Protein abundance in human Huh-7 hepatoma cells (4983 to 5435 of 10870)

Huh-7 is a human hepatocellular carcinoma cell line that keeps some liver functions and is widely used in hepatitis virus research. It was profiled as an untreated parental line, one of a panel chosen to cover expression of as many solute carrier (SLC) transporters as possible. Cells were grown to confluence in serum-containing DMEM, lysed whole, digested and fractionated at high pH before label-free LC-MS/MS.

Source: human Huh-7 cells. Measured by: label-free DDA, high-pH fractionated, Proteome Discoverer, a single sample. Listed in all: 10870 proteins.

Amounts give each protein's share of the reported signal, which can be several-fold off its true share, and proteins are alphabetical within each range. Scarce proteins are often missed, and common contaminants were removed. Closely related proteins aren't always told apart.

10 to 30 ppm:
Gene	Protein name
ABCA1	Phospholipid-transporting ATPase ABCA1
ABCC2	ATP-binding cassette sub-family C member 2
ABCC4	ATP-binding cassette sub-family C member 4
ABCC5	ATP-binding cassette sub-family C member 5
ABI2	Abl interactor 2
ACAP3	Arf-GAP with coiled-coil, ANK repeat and PH domain-containing protein 3
ACOT8	Acyl-coenzyme A thioesterase 8
ACTR5	Actin-related protein 5
ADCY9	Adenylate cyclase type 9
ADD2	Beta-adducin
ADGRA3	Adhesion G protein-coupled receptor A3
AFF4	AF4/FMR2 family member 4
AGAP3	Arf-GAP with GTPase, ANK repeat and PH domain-containing protein 3
AGO1	Protein argonaute-1
AGPAT5	1-acyl-sn-glycerol-3-phosphate acyltransferase epsilon
AHCYL2	Adenosylhomocysteinase 3
AHDC1	Transcription factor Gibbin
AKAP17A	A-kinase anchor protein 17A
AKT1	RAC-alpha serine/threonine-protein kinase
AKT1S1	Proline-rich AKT1 substrate 1
ANKRD13A	Ankyrin repeat domain-containing protein 13A
AP1G2	AP-1 complex subunit gamma-like 2
AP1M2	AP-1 complex subunit mu-2
AP3S2	AP-3 complex subunit sigma-2
ARPP19	cAMP-regulated phosphoprotein 19
ARSA	Arylsulfatase A
ARSB	Arylsulfatase B
ASF1A	Histone chaperone ASF1A
ATG101	Autophagy-related protein 101
ATG2A	Autophagy-related protein 2 homolog A
ATP2B2	Plasma membrane calcium-transporting ATPase 2
ATP5MF	ATP synthase F(0) complex subunit f, mitochondrial
ATP7A	Copper-transporting ATPase 1
ATPAF1	ATP synthase mitochondrial F1 complex assembly factor 1
B4GALT1	Beta-1,4-galactosyltransferase 1
BAMBI	BMP and activin membrane-bound inhibitor homolog
BARD1	BRCA1-associated RING domain protein 1
BCAR3	Breast cancer anti-estrogen resistance protein 3
BCL2L12	Bcl-2-like protein 12
BCORL1	BCL-6 corepressor-like protein 1
BLOC1S3	Biogenesis of lysosome-related organelles complex 1 subunit 3
BMPR2	Bone morphogenetic protein receptor type-2
BRD9	Bromodomain-containing protein 9
BRPF1	Peregrin
BRPF3	Bromodomain and PHD finger-containing protein 3
BTN2A1	Butyrophilin subfamily 2 member A1
C17orf75	Protein Njmu-R1
C19orf53	Leydig cell tumor 10 kDa protein homolog
C1orf198	Uncharacterized protein C1orf198
C5orf22	UPF0489 protein C5orf22
C6orf120	UPF0669 protein C6orf120
CAVIN2	Caveolae-associated protein 2
CBLB	E3 ubiquitin-protein ligase CBL-B
CCDC59	Thyroid transcription factor 1-associated protein 26
CCNL1	Cyclin-L1
CDC25C	M-phase inducer phosphatase 3
CDC6	Cell division control protein 6 homolog
CDK16	Cyclin-dependent kinase 16
CDKN2A	Tumor suppressor ARF
CDO1	Cysteine dioxygenase type 1
CEACAM1	Cell adhesion molecule CEACAM1
CENPO	Centromere protein O
CEP290	Centrosomal protein of 290 kDa
CERS6	Ceramide synthase 6
CGNL1	Cingulin-like protein 1
CHKB	Choline/ethanolamine kinase
CLCN6	H(+)/Cl(-) exchange transporter 6
CLDND1	Claudin domain-containing protein 1
CLN5	Bis(monoacylglycero)phosphate synthase CLN5
CLOCK	Circadian locomoter output cycles protein kaput
CMSS1	Protein CMSS1
COA4	Cytochrome c oxidase assembly factor 4 homolog, mitochondrial
COA6	Cytochrome c oxidase assembly factor 6 homolog
COMMD1	COMM domain-containing protein 1
COMMD10	COMM domain-containing protein 10
COMMD4	COMM domain-containing protein 4
COQ9	Ubiquinone biosynthesis protein COQ9, mitochondrial
CORO2A	Coronin-2A
CPQ	Carboxypeptidase Q
CPVL	Probable serine carboxypeptidase CPVL
CRBN	Protein cereblon
CSPP1	Centrosome and spindle pole-associated protein 1
CTSL	Procathepsin L
CWF19L2	CWF19-like protein 2
CXorf38	Uncharacterized protein CXorf38
CYP4F12	Cytochrome P450 4F12
DAGLB	Diacylglycerol lipase-beta
DAPK3	Death-associated protein kinase 3
DCAF11	DDB1- and CUL4-associated factor 11
DCAF6	DDB1- and CUL4-associated factor 6
DDHD2	Triacylglycerol hydrolase DDHD2
DDR2	Discoidin domain-containing receptor 2
DDX59	Probable ATP-dependent RNA helicase DDX59
DDX60	Probable ATP-dependent RNA helicase DDX60
DGLUCY	D-glutamate cyclase, mitochondrial
DHTKD1	2-oxoadipate dehydrogenase complex component E1
DHX40	Probable ATP-dependent RNA helicase DHX40
DLK1	Protein delta homolog 1
DMWD	Dystrophia myotonica WD repeat-containing protein
DNAJB14	DnaJ homolog subfamily B member 14
DNAJB5	DnaJ homolog subfamily B member 5
DOCK9	Dedicator of cytokinesis protein 9
DOK1	Docking protein 1
DOP1B	Protein DOP1B
DPH2	2-(3-amino-3-carboxypropyl)histidine synthase subunit 2
DPM3	Dolichol-phosphate mannosyltransferase subunit 3
DPY19L1	Protein C-mannosyl-transferase DPY19L1
DPYSL5	Dihydropyrimidinase-related protein 5
DR1	Protein Dr1
DSC2	Desmocollin-2
DSN1	Kinetochore-associated protein DSN1 homolog
DTD1	D-aminoacyl-tRNA deacylase 1
EEF1AKMT4	EEF1A lysine methyltransferase 4
EHBP1L1	EH domain-binding protein 1-like protein 1
ELP4	Elongator complex protein 4
ENOSF1	Mitochondrial enolase superfamily member 1
EPHB2	Ephrin type-B receptor 2
EPM2AIP1	EPM2A-interacting protein 1
ERCC1	DNA excision repair protein ERCC-1
ERCC5	DNA excision repair protein ERCC-5
ERI3	ERI1 exoribonuclease 3
FADD	FAS-associated death domain protein
FAM234A	Protein FAM234A
FAM76A	Protein FAM76A
FAM83B	Protein FAM83B
FAM83D	Protein FAM83D
FAM8A1	Protein FAM8A1
FBXO7	F-box only protein 7
FCGRT	IgG receptor FcRn large subunit p51
FHIP2A	FHF complex subunit HOOK interacting protein 2A
FILIP1L	Filamin A-interacting protein 1-like
FLRT2	Leucine-rich repeat transmembrane protein FLRT2
FOCAD	Focadhesin
FSAF1	40S small subunit processome assembly factor 1
GAB1	GRB2-associated-binding protein 1
GALK2	N-acetylgalactosamine kinase
GALNT10	Polypeptide N-acetylgalactosaminyltransferase 10
GARRE1	Granule associated Rac and RHOG effector protein 1
GAS2L3	GAS2-like protein 3
GBP1	Guanylate-binding protein 1
GBP2	Guanylate-binding protein 2
GCHFR	GTP cyclohydrolase 1 feedback regulatory protein
GEMIN6	Gem-associated protein 6
GHITM	Growth hormone-inducible transmembrane protein
GLA	Alpha-galactosidase A
GLT8D1	Glycosyltransferase 8 domain-containing protein 1
GMIP	GEM-interacting protein
GNG10	Guanine nucleotide-binding protein G(I)/G(S)/G(O) subunit gamma-10
GPATCH11	G patch domain-containing protein 11
GPC6	Glypican-6
GPN3	GPN-loop GTPase 3
GPRIN1	G protein-regulated inducer of neurite outgrowth 1
GRAMD1A	Protein Aster-A
GTPBP6	Putative GTP-binding protein 6
GUF1	Translation factor GUF1, mitochondrial
GZF1	GDNF-inducible zinc finger protein 1
HAUS2	HAUS augmin-like complex subunit 2
HDDC2	5'-deoxynucleotidase HDDC2
HDHD2	Haloacid dehalogenase-like hydrolase domain-containing protein 2
HERC5	E3 ISG15--protein ligase HERC5
HIKESHI	Protein Hikeshi
HIRIP3	HIRA-interacting protein 3
HMCN1	Hemicentin-1
HNF1A	Hepatocyte nuclear factor 1-alpha
HNF4A	Hepatocyte nuclear factor 4-alpha
HOOK2	Protein Hook homolog 2
HPS6	BLOC-2 complex member HPS6
HTRA2	Serine protease HTRA2, mitochondrial
HYI	Putative hydroxypyruvate isomerase
HYPK	Huntingtin-interacting protein K
ICE2	Little elongation complex subunit 2
ICMT	Protein-S-isoprenylcysteine O-methyltransferase
ID1	DNA-binding protein inhibitor ID-1
INPP4A	Inositol polyphosphate-4-phosphatase type I A
INPP5K	Inositol polyphosphate 5-phosphatase K
INSR	Insulin receptor
INTS10	Integrator complex subunit 10
INTS2	Integrator complex subunit 2
INTS8	Integrator complex subunit 8
IRF2BPL	Probable E3 ubiquitin-protein ligase IRF2BPL
IRS1	Insulin receptor substrate 1
IRS4	Insulin receptor substrate 4
ISCU	Iron-sulfur cluster assembly enzyme ISCU
ITPRIP	Inositol 1,4,5-trisphosphate receptor-interacting protein
KANSL2	KAT8 regulatory NSL complex subunit 2
KAT14	Cysteine-rich protein 2-binding protein
KAT2A	Histone acetyltransferase KAT2A
KCMF1	E3 ubiquitin-protein ligase KCMF1
KCTD15	BTB/POZ domain-containing protein KCTD15
KCTD3	BTB/POZ domain-containing protein KCTD3
KDM4B	Lysine-specific demethylase 4B
KIF18B	Kinesin-like protein KIF18B
KLHL42	Kelch-like protein 42
KNSTRN	Small kinetochore-associated protein
KYAT1	Kynurenine--oxoglutarate transaminase 1
L3HYPDH	Trans-3-hydroxy-L-proline dehydratase
LAMTOR2	Ragulator complex protein LAMTOR2
LGALS8	Galectin-8
LGMN	Legumain
LIFR	Leukemia inhibitory factor receptor
LOX	Protein-lysine 6-oxidase
LRIF1	Ligand-dependent nuclear receptor-interacting factor 1
LRP5	Low-density lipoprotein receptor-related protein 5
LRP6	Low-density lipoprotein receptor-related protein 6
LSM8	U6 snRNA-associated Sm-like protein LSm8
LYPLAL1	Lysophospholipase-like protein 1
LZTS3	Leucine zipper putative tumor suppressor 3
MACROD1	ADP-ribose glycohydrolase MACROD1
MAN1A2	Mannosyl-oligosaccharide 1,2-alpha-mannosidase IB
MAN2A2	Alpha-mannosidase 2x
MAN2B2	Epididymis-specific alpha-mannosidase
MAP3K4	Mitogen-activated protein kinase kinase kinase 4
MAP3K6	Mitogen-activated protein kinase kinase kinase 6
MAPK9	Mitogen-activated protein kinase 9
MARF1	Meiosis regulator and mRNA stability factor 1
MARK3	MAP/microtubule affinity-regulating kinase 3
MBD1	Methyl-CpG-binding domain protein 1
MBD4	Methyl-CpG-binding domain protein 4
MCFD2	Multiple coagulation factor deficiency protein 2
MED16	Mediator of RNA polymerase II transcription subunit 16
MEX3A	RNA-binding protein MEX3A
MEX3D	RNA-binding protein MEX3D
MFGE8	Lactadherin
MICB	MHC class I polypeptide-related sequence B
MIER1	Mesoderm induction early response protein 1
MIGA2	Mitoguardin 2
MLLT1	Protein ENL
MMP15	Matrix metalloproteinase-15
MRFAP1	MORF4 family-associated protein 1
MRPL30	Large ribosomal subunit protein uL30m
MRPL34	Large ribosomal subunit protein bL34m
MRPL51	Large ribosomal subunit protein mL51
MSL1	Male-specific lethal 1 homolog
MTA3	Metastasis-associated protein MTA3
MTCL2	Microtubule cross-linking factor 2
MTMR1	Phosphatidylinositol-3-phosphate phosphatase MTMR1
MTMR12	Myotubularin-related protein 12
MTMR4	Phosphatidylinositol-3,5-bisphosphate 3-phosphatase MTMR4
MTRES1	Mitochondrial transcription rescue factor 1
MUC2	Mucin-2
MUC5AC	Mucin-5AC
MXRA7	Matrix-remodeling-associated protein 7
MYO19	Unconventional myosin-XIX
NAB2	NGFI-A-binding protein 2
NARF	Nuclear prelamin A recognition factor
NCDN	Neurochondrin
NCOA6	Nuclear receptor coactivator 6
NFAT5	Nuclear factor of activated T-cells 5
NFYC	Nuclear transcription factor Y subunit gamma
NOTCH1	Neurogenic locus notch homolog protein 1
NOX1	NADPH oxidase 1
NR3C1	Glucocorticoid receptor
NRAS	GTPase NRas
NRF1	Nuclear respiratory factor 1
NSL1	Kinetochore-associated protein NSL1 homolog
NT5C3B	7-methylguanosine phosphate-specific 5'-nucleotidase
NT5DC2	5'-nucleotidase domain-containing protein 2
NT5DC3	5'-nucleotidase domain-containing protein 3
NUDT3	Diphosphoinositol polyphosphate phosphohydrolase 1
OCLN	Occludin
OSBPL2	Oxysterol-binding protein-related protein 2
OSBPL7	Oxysterol-binding protein-related protein 7
P3H4	Endoplasmic reticulum protein SC65
PARP9	Protein mono-ADP-ribosyltransferase PARP9
PATJ	InaD-like protein
PAXIP1	PAX-interacting protein 1
PCOLCE	Procollagen C-endopeptidase enhancer 1
PDK3	[Pyruvate dehydrogenase (acetyl-transferring)] kinase isozyme 3, mitochondrial
PDLIM2	PDZ and LIM domain protein 2
PEF1	Peflin
PEX11B	Peroxisomal membrane protein 11B
PEX16	Peroxisomal membrane protein PEX16
PI4KB	Phosphatidylinositol 4-kinase beta
PIBF1	Progesterone-induced-blocking factor 1
PIGR	Polymeric immunoglobulin receptor
PIK3C2B	Phosphatidylinositol 4-phosphate 3-kinase C2 domain-containing subunit beta
PIK3CA	Phosphatidylinositol 4,5-bisphosphate 3-kinase catalytic subunit alpha isoform
PLCXD1	PI-PLC X domain-containing protein 1
PLEKHA2	Pleckstrin homology domain-containing family A member 2
PLEKHA6	Pleckstrin homology domain-containing family A member 6
PLIN4	Perilipin-4
PNKD	Probable thioesterase PNKD
PNPLA8	Calcium-independent phospholipase A2-gamma
POGK	Pogo transposable element with KRAB domain
POLE3	DNA polymerase epsilon subunit 3
POLR1D	DNA-directed RNA polymerases I and III subunit RPAC2
POLR1F	DNA-directed RNA polymerase I subunit RPA43
POLR2C	DNA-directed RNA polymerase II subunit RPB3
POLR2F	DNA-directed RNA polymerases I, II, and III subunit RPABC2
POLR3F	DNA-directed RNA polymerase III subunit RPC6
POP7	Ribonuclease P protein subunit p20
PPIE	Peptidyl-prolyl cis-trans isomerase E
PPP1CC	Serine/threonine-protein phosphatase PP1-gamma catalytic subunit
PPP1R13B	Apoptosis-stimulating of p53 protein 1
PPP1R9B	Neurabin-2
PRCP	Lysosomal Pro-X carboxypeptidase
PRPF18	Pre-mRNA-splicing factor 18
PRPF38B	Pre-mRNA-splicing factor 38B
PSEN1	Presenilin-1
PTP4A2	Protein tyrosine phosphatase type IVA 2
PTPN14	Tyrosine-protein phosphatase non-receptor type 14
PTPRM	Receptor-type tyrosine-protein phosphatase mu
PTTG1	Securin
PURB	Transcriptional regulator protein Pur-beta
PXK	PX domain-containing protein kinase-like protein
RAB24	Ras-related protein Rab-24
RAB28	Ras-related protein Rab-28
RAB3IP	Rab-3A-interacting protein
RAB5A	Ras-related protein Rab-5A
RAD51	DNA repair protein RAD51 homolog 1
RAP1GAP2	Rap1 GTPase-activating protein 2
RAP2B	Ras-related protein Rap-2b
RAP2C	Ras-related protein Rap-2c
RBM7	RNA-binding protein 7
REEP3	Receptor expression-enhancing protein 3
RELB	Transcription factor RelB
RELL1	RELT-like protein 1
RFFL	E3 ubiquitin-protein ligase rififylin
RHBDF2	Inactive rhomboid protein 2
RHOD	Rho-related GTP-binding protein RhoD
RIOK2	Serine/threonine-protein kinase RIO2
RLF	Zinc finger protein Rlf
RMND1	Required for meiotic nuclear division protein 1 homolog
RPE	Ribulose-phosphate 3-epimerase
RPIA	Ribose-5-phosphate isomerase
RPP25	Ribonuclease P protein subunit p25
RPP38	Ribonuclease P protein subunit p38
RPUSD4	Pseudouridylate synthase RPUSD4, mitochondrial
RRP36	Ribosomal RNA processing protein 36 homolog
RSL24D1	Probable ribosome biogenesis protein RLP24
RSRC1	Serine/Arginine-related protein 53
RWDD4	RWD domain-containing protein 4
RXRA	Retinoic acid receptor RXR-alpha
SELENOS	Selenoprotein S
SENP5	Sentrin-specific protease 5
SEPTIN3	Neuronal-specific septin-3
SEPTIN8	Septin-8
SERINC3	Serine incorporator 3
SGSH	N-sulphoglucosamine sulphohydrolase
SH3D19	SH3 domain-containing protein 19
SHKBP1	SH3KBP1-binding protein 1
SHOC2	Leucine-rich repeat protein SHOC-2
SHROOM1	Protein Shroom1
SIK3	Serine/threonine-protein kinase SIK3
SINHCAF	SIN3-HDAC complex-associated factor
SLC16A3	Monocarboxylate transporter 4
SLC1A3	Excitatory amino acid transporter 1
SLC25A12	Electrogenic aspartate/glutamate antiporter SLC25A12, mitochondrial
SLC25A19	Mitochondrial thiamine pyrophosphate carrier
SLC30A7	Zinc transporter 7
SLC38A3	Sodium-coupled neutral amino acid transporter 3
SLC4A7	Sodium bicarbonate cotransporter 3
SLC6A19	Sodium-dependent neutral amino acid transporter B(0)AT1
SLC7A6OS	Probable RNA polymerase II nuclear localization protein SLC7A6OS
SMG7	Nonsense-mediated mRNA decay factor SMG7
SNAPIN	SNARE-associated protein Snapin
SNF8	Vacuolar-sorting protein SNF8
SNX14	Sorting nexin-14
SNX18	Sorting nexin-18
SNX7	Sorting nexin-7
SORBS1	Sorbin and SH3 domain-containing protein 1
SPAG1	Sperm-associated antigen 1
SPC25	Kinetochore protein Spc25
SPG21	Maspardin
SPICE1	Spindle and centriole-associated protein 1
SPINT1	Kunitz-type protease inhibitor 1
SPRY2	Protein sprouty homolog 2
SPRY4	Protein sprouty homolog 4
SREBF2	Sterol regulatory element-binding protein 2
STN1	CST complex subunit STN1
STOML1	Stomatin-like protein 1
STX8	Syntaxin-8
SUDS3	Sin3 histone deacetylase corepressor complex component SDS3
SUPT4H1	Transcription elongation factor SPT4
SYF2	Pre-mRNA-splicing factor SYF2
SYNE3	Nesprin-3
TAB3	TGF-beta-activated kinase 1 and MAP3K7-binding protein 3
TAF1	Transcription initiation factor TFIID subunit 1
TAF7	Transcription initiation factor TFIID subunit 7
TANK	TRAF family member-associated NF-kappa-B activator
TAPBP	Tapasin
TAPT1	Transmembrane anterior posterior transformation protein 1 homolog
TBC1D10A	TBC1 domain family member 10A
TBC1D20	TBC1 domain family member 20
TBC1D8	TBC1 domain family member 8
TBCEL	Tubulin-specific chaperone cofactor E-like protein
TDP2	Tyrosyl-DNA phosphodiesterase 2
TEDC1	Tubulin epsilon and delta complex protein 1
TEX2	Testis-expressed protein 2
TFDP1	Transcription factor Dp-1
TGFB1I1	Transforming growth factor beta-1-induced transcript 1 protein
THAP12	52 kDa repressor of the inhibitor of the protein kinase
TIMM21	Mitochondrial import inner membrane translocase subunit Tim21
TIMM8A	Mitochondrial import inner membrane translocase subunit Tim8 A
TIMP3	Metalloproteinase inhibitor 3
TLK2	Serine/threonine-protein kinase tousled-like 2
TMED3	Transmembrane emp24 domain-containing protein 3
TMEM131L	Transmembrane protein 131-like
TMEM160	Transmembrane protein 160
TMEM41B	Transmembrane protein 41B
TMEM63A	Mechanosensitive cation channel TMEM63A
TMX4	Thioredoxin-related transmembrane protein 4
TNC	Tenascin
TOM1L1	TOM1-like protein 1
TOM1L2	TOM1-like protein 2
TOR1B	Torsin-1B
TRAF3	TNF receptor-associated factor 3
TRAF3IP2	E3 ubiquitin ligase TRAF3IP2
TRAF6	TNF receptor-associated factor 6
TRAPPC13	Trafficking protein particle complex subunit 13
TRIT1	tRNA dimethylallyltransferase
TSEN15	tRNA-splicing endonuclease subunit Sen15
TSEN2	tRNA-splicing endonuclease subunit Sen2
TSEN34	tRNA-splicing endonuclease subunit Sen34
TTC33	Tetratricopeptide repeat protein 33
TTYH3	Protein tweety homolog 3
TUBGCP6	Gamma-tubulin complex component 6
TXNL4A	Thioredoxin-like protein 4A
TYMP	Thymidine phosphorylase
TYRO3	Tyrosine-protein kinase receptor TYRO3
UBE2G1	Ubiquitin-conjugating enzyme E2 G1
UBE2R2	Ubiquitin-conjugating enzyme E2 R2
UBE3D	E3 ubiquitin-protein ligase E3D
UBTD2	Ubiquitin domain-containing protein 2
UGCG	Ceramide glucosyltransferase
UQCRFS1	Cytochrome b-c1 complex subunit Rieske, mitochondrial
USP28	Ubiquitin carboxyl-terminal hydrolase 28
USP54	Ubiquitin carboxyl-terminal hydrolase 54
UTP11	Probable U3 small nucleolar RNA-associated protein 11
VANGL1	Vang-like protein 1
VMA12	Vacuolar ATPase assembly protein VMA12
VMA22	Vacuolar ATPase assembly protein VMA22
VPS39	Vam6/Vps39-like protein
WASHC3	WASH complex subunit 3
WDR89	WD repeat-containing protein 89
WEE1	Wee1-like protein kinase
WRAP53	Telomerase Cajal body protein 1
WWP2	NEDD4-like E3 ubiquitin-protein ligase WWP2
YEATS4	YEATS domain-containing protein 4
ZBTB11	Zinc finger and BTB domain-containing protein 11
ZDHHC2	Palmitoyltransferase ZDHHC2
ZFAND5	AN1-type zinc finger protein 5
ZHX1	Zinc fingers and homeoboxes protein 1
ZMAT2	Zinc finger matrin-type protein 2
ZNF280C	Zinc finger protein 280C
ZNF292	Zinc finger protein 292
ZNF451	E3 SUMO-protein ligase ZNF451
ZNF460	Zinc finger protein 460
ZNF593	Zinc finger protein 593
ZNF609	Zinc finger protein 609
ZNF830	Zinc finger protein 830
ZNF93	Zinc finger protein 93
ZZZ3	ZZ-type zinc finger-containing protein 3